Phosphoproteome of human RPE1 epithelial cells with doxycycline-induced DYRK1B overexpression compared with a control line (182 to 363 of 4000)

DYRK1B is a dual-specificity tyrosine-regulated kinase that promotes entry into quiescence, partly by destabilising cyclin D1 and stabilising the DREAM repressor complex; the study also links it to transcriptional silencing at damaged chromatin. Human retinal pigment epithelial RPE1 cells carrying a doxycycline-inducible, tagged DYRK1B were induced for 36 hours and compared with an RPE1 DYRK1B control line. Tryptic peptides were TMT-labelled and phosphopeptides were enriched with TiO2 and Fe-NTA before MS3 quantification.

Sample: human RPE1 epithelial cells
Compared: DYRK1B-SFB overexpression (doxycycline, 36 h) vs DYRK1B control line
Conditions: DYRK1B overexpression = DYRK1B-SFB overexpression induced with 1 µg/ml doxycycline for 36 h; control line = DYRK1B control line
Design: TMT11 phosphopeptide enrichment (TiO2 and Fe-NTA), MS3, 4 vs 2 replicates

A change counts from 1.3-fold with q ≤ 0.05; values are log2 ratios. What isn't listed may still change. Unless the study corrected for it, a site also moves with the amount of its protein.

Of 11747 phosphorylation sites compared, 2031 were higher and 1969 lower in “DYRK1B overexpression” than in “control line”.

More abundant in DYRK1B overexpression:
PFDN4 S125 [Q9NQP4]	+2.0, q=0.003
VIM S42 [P08670]	+2.0, q=0.0004
JPH2 T525 [Q9BR39]	+1.9, q=0.003
MICAL1 S1057 [Q8TDZ2]	+1.9, q=0.0002
CFL1 S156 [P23528]	+1.9, q=0.001
ADAR T603 [P55265]	+1.9, q=7e-06
NSF S739 [P46459]	+1.9, q=0.0003
SDC2 S187 [P34741]	+1.9, q=0.001
CDC16 S560 [Q13042]	+1.9, q=0.0005
PPP1R12A S507 [O14974]	+1.9, q=2e-05
SMPD4 S169 [Q9NXE4]	+1.9, q=4e-05
HASPIN S147 [Q8TF76]	+1.9, q=7e-06
TMPO S387 [P42167]	+1.9, q=4e-05
SEPTIN9 T49 [Q9UHD8]	+1.9, q=0.001
AKAP12 S248 [Q02952]	+1.9, q=0.001
RPS6KA4 S343 [O75676]	+1.9, q=9e-05
MRPL34 S71 [Q9BQ48]	+1.9, q=0.004
SETX S1330 [Q7Z333]	+1.9, q=5e-05
MTMR10 S751 [Q9NXD2]	+1.9, q=9e-05
PABIR1 S37 [Q96E09]	+1.9, q=2e-05
TMEM43 S9 [Q9BTV4]	+1.9, q=6e-05
ROCK2 S1374 [O75116]	+1.9, q=0.0001
LARP4B S568 [Q92615]	+1.9, q=3e-05
FUNDC2 S31 [Q9BWH2]	+1.8, q=0.0005
LATS1 S278 [O95835]	+1.8, q=1e-05
GPR176 S362 [Q14439]	+1.8, q=0.002
MTMR6 S611 [Q9Y217]	+1.8, q=0.0004
ARHGEF2 S137 [Q92974]	+1.8, q=3e-05
TNS2 S120 [Q63HR2]	+1.8, q=4e-05
MAP1A S1791 [P78559]	+1.8, q=5e-05
ARVCF T642 [O00192]	+1.8, q=0.0005
SLC4A10 S280 [Q6U841]	+1.8, q=3e-05
MAP4K5 S335 [Q9Y4K4]	+1.8, q=9e-06
TRAF2 T7 [Q12933]	+1.8, q=9e-05
FRMD4A T897 [Q9P2Q2]	+1.8, q=0.0001
PALMD S364 [Q9NP74]	+1.8, q=2e-05
GIPC1 S232 [O14908]	+1.8, q=0.03
SEPTIN7 T426 [Q16181]	+1.7, q=0.0002
PHF2 S1058 [O75151]	+1.7, q=2e-05
INPP5F S1069 [Q9Y2H2]	+1.7, q=0.0003
CAMK2D S472 [Q13557]	+1.7, q=5e-06
RELB S573 [Q01201]	+1.7, q=0.0001
WNK1 S1261 [Q9H4A3]	+1.7, q=7e-06
PER1 S704 [O15534]	+1.7, q=0.009
NEK1 S675 [Q96PY6]	+1.7, q=3e-05
SNIP1 S159 [Q8TAD8]	+1.7, q=0.0002
MIA2 S1167 [Q96PC5]	+1.7, q=0.0007
MICAL3 S649 [Q7RTP6]	+1.7, q=4e-05
STK10 S514 [O94804]	+1.7, q=0.0001
INTS5 S1010 [Q6P9B9]	+1.7, q=0.0002
TSC1 S505 [Q92574]	+1.7, q=1e-05
FAM114A1 S261 [Q8IWE2]	+1.7, q=0.0005
MAP4 S823 [P27816]	+1.7, q=8e-06
EPB41L1 S784 [Q9H4G0]	+1.7, q=8e-06
AFDN T1232 [P55196]	+1.7, q=4e-05
PRPF31 S439 [Q8WWY3]	+1.7, q=6e-05
HPS5 S534 [Q9UPZ3]	+1.7, q=3e-05
RPL34 S12 [P49207]	+1.7, q=0.0001
CBL S452 [P22681]	+1.7, q=0.0002
TBCK S749 [Q8TEA7]	+1.7, q=0.004
LMO7 S1586 [Q8WWI1]	+1.7, q=7e-06
MMGT1 S120 [Q8N4V1]	+1.7, q=2e-05
HAUS6 S908 [Q7Z4H7]	+1.7, q=1e-05
CTTNBP2NL S488 [Q9P2B4]	+1.7, q=9e-05
SLAIN2 S63 [Q9P270]	+1.6, q=9e-05
MKI67 S2466 [P46013]	+1.6, q=9e-05
ABL1 S569 [P00519]	+1.6, q=0.0001
ARID1A S1755 [O14497]	+1.6, q=0.0003
GPI T109 [P06744]	+1.6, q=4e-05
VCPIP1 S747 [Q96JH7]	+1.6, q=6e-06
ABI2 S233 [Q9NYB9]	+1.6, q=4e-05
GATA6 S377 [Q92908]	+1.6, q=0.0002
ZC3HAV1 T380 [Q7Z2W4]	+1.6, q=3e-05
PTPN13 S240 [Q12923]	+1.6, q=0.001
DBNL S269 [Q9UJU6]	+1.6, q=0.002
INF2 S372 [Q27J81]	+1.6, q=0.0001
PPFIBP1 S601 [Q86W92]	+1.6, q=8e-06
IQGAP1 S330 [P46940]	+1.6, q=3e-05
INTS12 S128 [Q96CB8]	+1.6, q=3e-05
SEC22B S174 [O75396]	+1.6, q=7e-06
VIM S29 [P08670]	+1.6, q=0.0005
CAST S297 [P20810]	+1.6, q=0.0007
EPB41L1 S870 [Q9H4G0]	+1.6, q=3e-05
FHIP2B S736 [Q86V87]	+1.6, q=3e-05
MTDH S197 [Q86UE4]	+1.6, q=0.0003
LMOD1 S135 [P29536]	+1.6, q=2e-05
CPNE1 S55 [Q99829]	+1.6, q=0.003
MN1 S1075 [Q10571]	+1.6, q=6e-05
PRKAA1 S496 [Q13131]	+1.6, q=2e-05
GPATCH2 S284 [Q9NW75]	+1.6, q=0.001
GRAMD1A S18 [Q96CP6]	+1.6, q=0.0001

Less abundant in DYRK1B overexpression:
CTTN T411 [Q14247]	-2.1, q=0.007
MARCKS S81 [P29966]	-2.1, q=7e-06
ERCC6L S810 [Q2NKX8]	-2.1, q=3e-05
NASP S421 [P49321]	-2.1, q=4e-05
TLN1 S425 [Q9Y490]	-2.1, q=0.0004
CHAF1A S868 [Q13111]	-2.1, q=0.01
CEP55 S436 [Q53EZ4]	-2.1, q=0.0001
SMTN S779 [P53814]	-2.1, q=4e-05
SETD2 S131 [Q9BYW2]	-2.1, q=0.004
DOCK7 S864 [Q96N67]	-2.1, q=0.0007
ASPM S1103 [Q8IZT6]	-2.1, q=4e-05
IFIT3 S203 [O14879]	-2.1, q=3e-05
GAB1 S381 [Q13480]	-2.1, q=2e-05
RIF1 S1616 [Q5UIP0]	-2.0, q=0.0005
RB1 T821 [P06400]	-2.0, q=1e-05
MDC1 T1466 [Q14676]	-2.0, q=0.006
RAD51AP1 S327 [Q96B01]	-2.0, q=0.0007
H1-4 T18 [P10412]	-2.0, q=7e-06
NCL T121 [P19338]	-2.0, q=1e-05
PAICS S27 [P22234]	-2.0, q=7e-06
BBX S822 [Q8WY36]	-2.0, q=0.0006
MKI67 T1801 [P46013]	-2.0, q=0.005
MDC1 S329 [Q14676]	-2.0, q=0.02
PCDH10 T1012 [Q9P2E7]	-2.0, q=0.0003
KIF11 T926 [P52732]	-2.0, q=6e-06
PBRM1 S636 [Q86U86]	-1.9, q=2e-05
REPS1 S392 [Q96D71]	-1.9, q=0.0007
NDE1 S282 [Q9NXR1]	-1.9, q=3e-05
CD2AP S514 [Q9Y5K6]	-1.9, q=1e-05
TTK S281 [P33981]	-1.9, q=0.0001
EFHD2 S76 [Q96C19]	-1.9, q=6e-05
ARHGAP11A T508 [Q6P4F7]	-1.9, q=9e-05
ZNF331 Y107 [Q9NQX6]	-1.9, q=0.05
SSX2IP S536 [Q9Y2D8]	-1.9, q=0.0006
ARHGAP29 T1010 [Q52LW3]	-1.9, q=0.0001
PALB2 S387 [Q86YC2]	-1.9, q=0.0002
TMF1 S542 [P82094]	-1.9, q=0.0005
RB1 T356 [P06400]	-1.9, q=5e-06
DSN1 S58 [Q9H410]	-1.9, q=1e-05
CLSPN S954 [Q9HAW4]	-1.9, q=0.002
CLSPN S950 [Q9HAW4]	-1.9, q=0.002
KIF20A S532 [O95235]	-1.9, q=8e-06
EIF4ENIF1 S78 [Q9NRA8]	-1.9, q=0.0004
STMN1 S38 [P16949]	-1.9, q=1e-05
JPT1 T54 [Q9UK76]	-1.9, q=7e-05
RAMAC S36 [Q9BTL3]	-1.8, q=5e-05
CHAF1A S141 [Q13111]	-1.8, q=7e-06
RPL12 S38 [P30050]	-1.8, q=7e-05
MFAP1 S118 [P55081]	-1.8, q=0.0009
NR2C2 S46 [P49116]	-1.8, q=0.0001
SPEN T2421 [Q96T58]	-1.8, q=7e-06
CAP2 S301 [P40123]	-1.8, q=0.0002
NPAT S1296 [Q14207]	-1.8, q=7e-06
PDS5A S1305 [Q29RF7]	-1.8, q=7e-06
ATRX S1527 [P46100]	-1.8, q=0.0003
TIMELESS S1121 [Q9UNS1]	-1.8, q=0.0008
FHOD1 S486 [Q9Y613]	-1.8, q=0.0003
TLN1 Y70 [Q9Y490]	-1.8, q=0.002
AKIRIN2 S18 [Q53H80]	-1.8, q=8e-05
RACGAP1 T342 [Q9H0H5]	-1.8, q=0.01
CENPF S2998 [P49454]	-1.8, q=7e-06
UBAP2L S416 [Q14157]	-1.8, q=0.0003
MKI67 S584 [P46013]	-1.8, q=5e-06
MARCKS S26 [P29966]	-1.8, q=7e-06
VIM S56 [P08670]	-1.8, q=7e-06
MSH6 S137 [P52701]	-1.8, q=1e-05
PDS5B S1383 [Q9NTI5]	-1.7, q=7e-06
CDH10 S784 [Q9Y6N8]	-1.7, q=7e-06
NPM1 S254 [P06748]	-1.7, q=0.0002
CDC20 T106 [Q12834]	-1.7, q=7e-06
H1-10 S31 [Q92522]	-1.7, q=5e-06
RBBP8 S327 [Q99708]	-1.7, q=7e-05
PRIMPOL S499 [Q96LW4]	-1.7, q=0.005
FOXO3 S299 [O43524]	-1.7, q=0.0005
ANKHD1 S1670 [Q8IWZ3]	-1.7, q=7e-05
TCOF1 S583 [Q13428]	-1.7, q=8e-05
TCOF1 S156 [Q13428]	-1.7, q=1e-05
VEPH1 S462 [Q14D04]	-1.7, q=3e-05
NUMA1 T2000 [Q14980]	-1.7, q=1e-05
MKI67 S1253 [P46013]	-1.7, q=0.0003
CDCA8 S219 [Q53HL2]	-1.7, q=2e-05
XRCC1 S241 [P18887]	-1.7, q=8e-05
NBN S432 [O60934]	-1.7, q=2e-05
CCDC71 S208 [Q8IV32]	-1.6, q=6e-05
TASOR2 S1541 [Q5VWN6]	-1.6, q=0.0005
TXLNG S105 [Q9NUQ3]	-1.6, q=0.02
CDC42EP4 S142 [Q9H3Q1]	-1.6, q=5e-06
TP53BP2 S569 [Q13625]	-1.6, q=0.01
BRME1 S370 [Q0VDD7]	-1.6, q=6e-05
AKIRIN2 S21 [Q53H80]	-1.6, q=8e-05
DNMT1 S154 [P26358]	-1.6, q=8e-06